## SHexCer 22:1

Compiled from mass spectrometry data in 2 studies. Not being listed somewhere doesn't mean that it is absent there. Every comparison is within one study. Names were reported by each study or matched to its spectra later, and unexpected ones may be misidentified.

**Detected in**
- epididymal adipose tissue (Mus musculus); 1 study
- cerebral cortex (Mus musculus); 1 study
- liver (Mus musculus); 1 study
- skeletal muscle (Mus musculus); 1 study

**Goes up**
- cerebral cortex of male C57BL/6J mice; aged (112 weeks) vs young (8 weeks): 1.5-fold (n=5)
- femoral muscle of male C57BL/6J mice; aged (112 weeks) vs young (8 weeks): 2.6-fold (n=5)